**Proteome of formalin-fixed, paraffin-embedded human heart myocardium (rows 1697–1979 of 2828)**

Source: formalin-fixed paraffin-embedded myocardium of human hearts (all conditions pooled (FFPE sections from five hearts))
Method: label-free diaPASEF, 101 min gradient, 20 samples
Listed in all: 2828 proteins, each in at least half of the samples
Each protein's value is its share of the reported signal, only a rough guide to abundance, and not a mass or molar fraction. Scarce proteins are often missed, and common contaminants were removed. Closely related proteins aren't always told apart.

RAB21 (Ras-related protein Rab-21): 39 ppm; C11orf68 (UPF0696 protein C11orf68): 39 ppm; MAPK3 (Mitogen-activated protein kinase 3): 39 ppm; HMGCL (Hydroxymethylglutaryl-CoA lyase, mitochondrial): 39 ppm; STRN3 (Striatin-3): 39 ppm; KARS1 (Lysine--tRNA ligase): 39 ppm; FILIP1 (Filamin-A-interacting protein 1): 39 ppm; PRKAR2B (cAMP-dependent protein kinase type II-beta regulatory subunit): 39 ppm; NFU1 (NFU1 iron-sulfur cluster scaffold homolog, mitochondrial): 39 ppm; MPI (Mannose-6-phosphate isomerase): 39 ppm; TANGO2 (Transport and Golgi organization protein 2 homolog): 39 ppm; APEX1 (DNA repair nuclease/redox regulator APEX1): 39 ppm; UQCC1 (Ubiquinol-cytochrome c reductase complex assembly factor 1): 39 ppm; UFL1 (E3 UFM1-protein ligase 1): 39 ppm; GLRX3 (Glutaredoxin-3): 38 ppm.
PTBP1 (Polypyrimidine tract-binding protein 1): 38 ppm; C1R (Complement C1r subcomponent): 38 ppm; LYRM7 (Complex III assembly factor LYRM7): 38 ppm; TFRC (Transferrin receptor protein 1): 38 ppm; UBXN1 (UBX domain-containing protein 1): 38 ppm; SFXN3 (Sideroflexin-3): 38 ppm; RAB5A (Ras-related protein Rab-5A): 38 ppm; MRPS14 (Small ribosomal subunit protein uS14m): 38 ppm; HARS2 (Histidine--tRNA ligase, mitochondrial): 38 ppm; EPB41L2 (Band 4.1-like protein 2): 38 ppm; METAP1 (Methionine aminopeptidase 1): 38 ppm; IGHV2-70D (Immunoglobulin heavy variable 2-70D): 38 ppm; DMPK (Myotonin-protein kinase): 38 ppm; PPIL1 (Peptidyl-prolyl cis-trans isomerase-like 1): 38 ppm; MRPS31 (Small ribosomal subunit protein mS31): 38 ppm.
CDS2 (Phosphatidate cytidylyltransferase 2): 38 ppm; SELENOW (Selenoprotein W): 38 ppm; SPEG (Striated muscle preferentially expressed protein kinase): 38 ppm; VWA8 (von Willebrand factor A domain-containing protein 8): 38 ppm; ITGA6 (Integrin alpha-6): 38 ppm; MRPL45 (Large ribosomal subunit protein mL45): 38 ppm; NONO (Non-POU domain-containing octamer-binding protein): 38 ppm; DHX15 (ATP-dependent RNA helicase DHX15): 38 ppm; LHPP (Phospholysine phosphohistidine inorganic pyrophosphate phosphatase): 38 ppm; MAP2K2 (Dual specificity mitogen-activated protein kinase kinase 2): 38 ppm; WDR77 (Methylosome protein WDR77): 38 ppm; SMS (Spermine synthase): 37 ppm; FAM210A (Protein FAM210A): 37 ppm; CNP (2',3'-cyclic-nucleotide 3'-phosphodiesterase): 37 ppm; HCCS (Holocytochrome c-type synthase): 37 ppm.
FXN (Frataxin, mitochondrial): 37 ppm; EMILIN2 (EMILIN-2): 37 ppm; PSMD5 (26S proteasome non-ATPase regulatory subunit 5): 37 ppm; MRPL13 (Large ribosomal subunit protein uL13m): 37 ppm; PDAP1 (28 kDa heat- and acid-stable phosphoprotein): 37 ppm; TTC38 (Tetratricopeptide repeat protein 38): 37 ppm; HUWE1 (E3 ubiquitin-protein ligase HUWE1): 37 ppm; SRSF10 (Serine/arginine-rich splicing factor 10): 37 ppm; CD47 (Leukocyte surface antigen CD47): 37 ppm; LARS2 (Leucine--tRNA ligase, mitochondrial): 37 ppm; EIF3G (Eukaryotic translation initiation factor 3 subunit G): 37 ppm; MMAB (Corrinoid adenosyltransferase MMAB): 37 ppm; CRYL1 (Lambda-crystallin homolog): 37 ppm; CLPP (ATP-dependent Clp protease proteolytic subunit, mitochondrial): 37 ppm; SARS1 (Serine--tRNA ligase, cytoplasmic): 37 ppm.
CPS1 (Carbamoyl-phosphate synthase [ammonia], mitochondrial): 37 ppm; ERMP1 (Endoplasmic reticulum metallopeptidase 1): 37 ppm; ECM1 (Extracellular matrix protein 1): 37 ppm; RBBP7 (Histone-binding protein RBBP7): 36 ppm; ADPRS (ADP-ribosylhydrolase ARH3): 36 ppm; RABGAP1L (Rab GTPase-activating protein 1-like): 36 ppm; LSM2 (U6 snRNA-associated Sm-like protein LSm2): 36 ppm; MT-ND2 (NADH-ubiquinone oxidoreductase chain 2): 36 ppm; GPHN (Gephyrin): 36 ppm; LIPE (Hormone-sensitive lipase): 36 ppm; EWSR1 (RNA-binding protein EWS): 36 ppm; DYNC1LI1 (Cytoplasmic dynein 1 light intermediate chain 1): 36 ppm; ARPC1B (Actin-related protein 2/3 complex subunit 1B): 36 ppm; PTER (N-acetyltaurine hydrolase): 36 ppm; ACSS2 (Acetyl-coenzyme A synthetase, cytoplasmic): 36 ppm.
SNX6 (Sorting nexin-6): 36 ppm; BLVRA (Biliverdin reductase A): 36 ppm; PPOX (Protoporphyrinogen oxidase): 36 ppm; HSPA2 (Heat shock-related 70 kDa protein 2): 36 ppm; TPP2 (Tripeptidyl-peptidase 2): 36 ppm; CARM1 (Histone-arginine methyltransferase CARM1): 36 ppm; EFHD2 (EF-hand domain-containing protein D2): 36 ppm; COPE (Coatomer subunit epsilon): 35 ppm; UBE2I (SUMO-conjugating enzyme UBC9): 35 ppm; IARS1 (Isoleucine--tRNA ligase, cytoplasmic): 35 ppm; GLRX5 (Glutaredoxin-related protein 5, mitochondrial): 35 ppm; MRPL46 (Large ribosomal subunit protein mL46): 35 ppm; ATP6V1C1 (V-type proton ATPase subunit C 1): 35 ppm; CLGN (Calmegin): 35 ppm; SEC24C (Protein transport protein Sec24C): 35 ppm.
METAP2 (Methionine aminopeptidase 2): 35 ppm; BCAP29 (B-cell receptor-associated protein 29): 35 ppm; EFEMP2 (EGF-containing fibulin-like extracellular matrix protein 2): 35 ppm; DERA (Deoxyribose-phosphate aldolase): 35 ppm; DDAH1 (N(G),N(G)-dimethylarginine dimethylaminohydrolase 1): 35 ppm; SPG7 (Mitochondrial inner membrane m-AAA protease component paraplegin): 35 ppm; CHCHD6 (MICOS complex subunit MIC25): 35 ppm; PPIL3 (Peptidyl-prolyl cis-trans isomerase-like 3): 35 ppm; MIPEP (Mitochondrial intermediate peptidase): 35 ppm; CAPRIN1 (Caprin-1): 35 ppm; ARCN1 (Coatomer subunit delta): 35 ppm; SNRPD1 (Small nuclear ribonucleoprotein Sm D1): 35 ppm; SUGT1 (Protein SGT1 homolog): 35 ppm; RCN1 (Reticulocalbin-1): 35 ppm; USP24 (Ubiquitin carboxyl-terminal hydrolase 24): 35 ppm.
TMED9 (Transmembrane emp24 domain-containing protein 9): 34 ppm; DNAJA1 (DnaJ homolog subfamily A member 1): 34 ppm; ETF1 (Eukaryotic peptide chain release factor subunit 1): 34 ppm; MRPS15 (Small ribosomal subunit protein uS15m): 34 ppm; CLUH (Clustered mitochondria protein homolog): 34 ppm; CLIP1 (CAP-Gly domain-containing linker protein 1): 34 ppm; HNRNPA0 (Heterogeneous nuclear ribonucleoprotein A0): 34 ppm; U2AF2 (Splicing factor U2AF 65 kDa subunit): 34 ppm; TMED5 (Transmembrane emp24 domain-containing protein 5): 34 ppm; SLC4A3 (Anion exchange protein 3): 34 ppm; SNX9 (Sorting nexin-9): 34 ppm; PLA2G2A (Phospholipase A2, membrane associated): 33 ppm; CLPB (Mitochondrial disaggregase): 33 ppm; VPS4A (Vacuolar protein sorting-associated protein 4A): 33 ppm; ACACB (Acetyl-CoA carboxylase 2): 33 ppm.
UBL4A (Ubiquitin-like protein 4A): 33 ppm; TBRG4 (FAST kinase domain-containing protein 4): 33 ppm; DNPH1 (5-hydroxymethyl-dUMP N-hydrolase): 33 ppm; MAN2C1 (Alpha-mannosidase 2C1): 33 ppm; CZIB (CXXC motif containing zinc binding protein): 33 ppm; HOMER1 (Homer protein homolog 1): 33 ppm; CLIC5 (Chloride intracellular channel protein 5): 33 ppm; H6PD (GDH/6PGL endoplasmic bifunctional protein): 33 ppm; IGLV3-19 (Immunoglobulin lambda variable 3-19): 33 ppm; SKP1 (S-phase kinase-associated protein 1): 33 ppm; EMC2 (ER membrane protein complex subunit 2): 33 ppm; MDP1 (Magnesium-dependent phosphatase 1): 33 ppm; SFXN4 (Sideroflexin-4): 33 ppm; CAPG (Macrophage-capping protein): 33 ppm; CRK (Adapter molecule crk): 33 ppm.
QNG1 (Queuosine 5'-phosphate N-glycosylase/hydrolase): 33 ppm; NUDT6 (Nucleoside diphosphate-linked moiety X motif 6): 33 ppm; MRPL17 (Large ribosomal subunit protein bL17m): 33 ppm; HMOX2 (Heme oxygenase 2): 33 ppm; AGO2 (Protein argonaute-2): 33 ppm; CD44 (CD44 antigen): 33 ppm; TAP2 (Antigen peptide transporter 2): 33 ppm; BDH2 (Dehydrogenase/reductase SDR family member 6): 33 ppm; NSF (Vesicle-fusing ATPase): 33 ppm; NPC2 (NPC intracellular cholesterol transporter 2): 33 ppm; UBR4 (E3 ubiquitin-protein ligase UBR4): 33 ppm; GFUS (GDP-L-fucose synthase): 32 ppm; EIF4G2 (Eukaryotic translation initiation factor 4 gamma 2): 32 ppm; TIMMDC1 (Complex I assembly factor TIMMDC1, mitochondrial): 32 ppm; PRKAG2 (5'-AMP-activated protein kinase subunit gamma-2): 32 ppm.
FGF12 (Fibroblast growth factor 12): 32 ppm; ARL2 (ADP-ribosylation factor-like protein 2): 32 ppm; SGCE (Epsilon-sarcoglycan): 32 ppm; UFM1 (Ubiquitin-fold modifier 1): 32 ppm; RBM38/RBM24 (RNA-binding protein 38): 32 ppm; EHHADH (Peroxisomal bifunctional enzyme): 32 ppm; DMAC2L (ATP synthase subunit s, mitochondrial): 32 ppm; COBL (Protein cordon-bleu): 32 ppm; VPS25 (Vacuolar protein-sorting-associated protein 25): 32 ppm; GATM (Glycine amidinotransferase, mitochondrial): 32 ppm; PPP2R5A (Serine/threonine-protein phosphatase 2A 56 kDa regulatory subunit alpha isoform): 32 ppm; IGF2R (Cation-independent mannose-6-phosphate receptor): 32 ppm; MIX23 (Protein MIX23): 32 ppm; AHSP (Alpha-hemoglobin-stabilizing protein): 32 ppm; TMX3 (Protein disulfide-isomerase TMX3): 32 ppm.
PTX3 (Pentraxin-related protein PTX3): 32 ppm; PTGIS (Prostacyclin synthase): 32 ppm; C8A (Complement component C8 alpha chain): 32 ppm; EEA1 (Early endosome antigen 1): 32 ppm; RECQL (ATP-dependent DNA helicase Q1): 32 ppm; HPRT1 (Hypoxanthine-guanine phosphoribosyltransferase): 32 ppm; XPO7 (Exportin-7): 32 ppm; RPL36 (Large ribosomal subunit protein eL36): 32 ppm; EIF3J (Eukaryotic translation initiation factor 3 subunit J): 32 ppm; PHGDH (D-3-phosphoglycerate dehydrogenase): 32 ppm; CHMP1B (Charged multivesicular body protein 1b): 32 ppm; NTPCR (Cancer-related nucleoside-triphosphatase): 32 ppm; MTCH1 (Mitochondrial carrier homolog 1): 32 ppm; PBXIP1 (Pre-B-cell leukemia transcription factor-interacting protein 1): 32 ppm; ATG4B (Cysteine protease ATG4B): 32 ppm.
DDX6 (Probable ATP-dependent RNA helicase DDX6): 31 ppm; SNTB2 (Beta-2-syntrophin): 31 ppm; PRKAA1 (5'-AMP-activated protein kinase catalytic subunit alpha-1): 31 ppm; TESC (Calcineurin B homologous protein 3): 31 ppm; RPIA (Ribose-5-phosphate isomerase): 31 ppm; SLK (STE20-like serine/threonine-protein kinase): 31 ppm; RPA3 (Replication protein A 14 kDa subunit): 31 ppm; MRPS21 (Small ribosomal subunit protein bS21m): 31 ppm; SLC16A1 (Monocarboxylate transporter 1): 31 ppm; TPR (Nucleoprotein TPR): 31 ppm; CDK5RAP3 (CDK5 regulatory subunit-associated protein 3): 31 ppm; SRP14 (Signal recognition particle 14 kDa protein): 31 ppm; ACLY (ATP-citrate synthase): 31 ppm; SUN1 (SUN domain-containing protein 1): 31 ppm; STRAP (Serine-threonine kinase receptor-associated protein): 31 ppm.
UPF1 (Regulator of nonsense transcripts 1): 31 ppm; SNRPA (U1 small nuclear ribonucleoprotein A): 31 ppm; MRPS10 (Small ribosomal subunit protein uS10m): 31 ppm; CORO6 (Coronin-6): 31 ppm; UBAP2L (Ubiquitin-associated protein 2-like): 31 ppm; CIAPIN1 (Anamorsin): 31 ppm; ARSB (Arylsulfatase B): 31 ppm; SERPINF2 (Alpha-2-antiplasmin): 31 ppm; GCLC (Glutamate--cysteine ligase catalytic subunit): 31 ppm; AMT (Aminomethyltransferase, mitochondrial): 31 ppm; GLIPR2 (Golgi-associated plant pathogenesis-related protein 1): 31 ppm; GIMAP1 (GTPase IMAP family member 1): 31 ppm; F2 (Prothrombin): 31 ppm; DCTN3 (Dynactin subunit 3): 31 ppm; HNRNPF (Heterogeneous nuclear ribonucleoprotein F): 31 ppm.
LTBP2 (Latent-transforming growth factor beta-binding protein 2): 31 ppm; GSPT1 (Eukaryotic peptide chain release factor GTP-binding subunit ERF3A): 31 ppm; NCSTN (Nicastrin): 31 ppm; XRCC5 (X-ray repair cross-complementing protein 5): 31 ppm; THSD4 (Thrombospondin type-1 domain-containing protein 4): 31 ppm; TATDN1 (Deoxyribonuclease TATDN1): 30 ppm; WFS1 (Wolframin): 30 ppm; MFF (Mitochondrial fission factor): 30 ppm; NOMO3/NOMO2/NOMO1 (BOS complex subunit NOMO3): 30 ppm; SPON1 (Spondin-1): 30 ppm; ESYT1 (Extended synaptotagmin-1): 30 ppm; PABPC1 (Polyadenylate-binding protein 1): 30 ppm; RHEB (GTP-binding protein Rheb): 30 ppm; ENAH (Protein enabled homolog): 30 ppm; C8B (Complement component C8 beta chain): 30 ppm.
SERPINB9 (Serpin B9): 30 ppm; FERMT3 (Fermitin family homolog 3): 30 ppm; SGTA (Small glutamine-rich tetratricopeptide repeat-containing protein alpha): 30 ppm; UTRN (Utrophin): 30 ppm; SAA1 (Serum amyloid A-1 protein): 30 ppm; CMYA5 (Cardiomyopathy-associated protein 5): 30 ppm; LARS1 (Leucine--tRNA ligase, cytoplasmic): 30 ppm; PLIN5 (Perilipin-5): 30 ppm; PSMB9 (Proteasome subunit beta type-9): 30 ppm; NAE1 (NEDD8-activating enzyme E1 regulatory subunit): 30 ppm; COTL1 (Coactosin-like protein): 30 ppm; SAA4 (Serum amyloid A-4 protein): 30 ppm; WDR13 (WD repeat-containing protein 13): 30 ppm; SCFD1 (Sec1 family domain-containing protein 1): 30 ppm; MRPS35 (Small ribosomal subunit protein mS35): 30 ppm.
S100B (Protein S100-B): 30 ppm; ERAP1 (Endoplasmic reticulum aminopeptidase 1): 30 ppm; EXOG (Nuclease EXOG, mitochondrial): 30 ppm; SART3 (Spliceosome associated factor 3, U4/U6 recycling protein): 30 ppm; NDUFAF7 (Protein arginine methyltransferase NDUFAF7, mitochondrial): 30 ppm; SSR1 (Translocon-associated protein subunit alpha): 30 ppm; EDC4 (Enhancer of mRNA-decapping protein 4): 30 ppm; PI4K2A (Phosphatidylinositol 4-kinase type 2-alpha): 30 ppm; PFDN1 (Prefoldin subunit 1): 29 ppm; EIF3B (Eukaryotic translation initiation factor 3 subunit B): 29 ppm; IPO9 (Importin-9): 29 ppm; STARD7 (StAR-related lipid transfer protein 7, mitochondrial): 29 ppm; CSRP1 (Cysteine and glycine-rich protein 1): 29 ppm; SERBP1 (SERPINE1 mRNA-binding protein 1): 29 ppm; PARP1 (Poly [ADP-ribose] polymerase 1): 29 ppm.
SNRPE (Small nuclear ribonucleoprotein E): 29 ppm; MRPL44 (Large ribosomal subunit protein mL44): 29 ppm; EIF3H (Eukaryotic translation initiation factor 3 subunit H): 29 ppm; CHMP6 (Charged multivesicular body protein 6): 29 ppm; DHX30 (ATP-dependent RNA helicase DHX30): 29 ppm; SYNJ2BP (Synaptojanin-2-binding protein): 29 ppm; MAIP1 (m-AAA protease-interacting protein 1, mitochondrial): 29 ppm; VPS36 (Vacuolar protein-sorting-associated protein 36): 29 ppm; SF3B1 (Splicing factor 3B subunit 1): 29 ppm; PRPSAP2 (Phosphoribosyl pyrophosphate synthase-associated protein 2): 29 ppm; HDDC2 (5'-deoxynucleotidase HDDC2): 29 ppm; TIPRL (TIP41-like protein): 29 ppm; PEX11B (Peroxisomal membrane protein 11B): 29 ppm; ART3 (Ecto-ADP-ribosyltransferase 3): 29 ppm; STAT1 (Signal transducer and activator of transcription 1-alpha/beta): 29 ppm.
MVD (Diphosphomevalonate decarboxylase): 29 ppm; TIMM10 (Mitochondrial import inner membrane translocase subunit Tim10): 29 ppm; LRRC59 (Leucine-rich repeat-containing protein 59): 29 ppm; MRPL22 (Large ribosomal subunit protein uL22m): 29 ppm; RTCA (RNA 3'-terminal phosphate cyclase): 29 ppm; MRPS17 (Small ribosomal subunit protein uS17m): 29 ppm; ARPC5L (Actin-related protein 2/3 complex subunit 5-like protein): 28 ppm; LBP (Lipopolysaccharide-binding protein): 28 ppm; CAPZA1 (F-actin-capping protein subunit alpha-1): 28 ppm; KHSRP (Far upstream element-binding protein 2): 28 ppm; EIF3M (Eukaryotic translation initiation factor 3 subunit M): 28 ppm; MARS1 (Methionine--tRNA ligase, cytoplasmic): 28 ppm; RNASE3 (Eosinophil cationic protein): 28 ppm.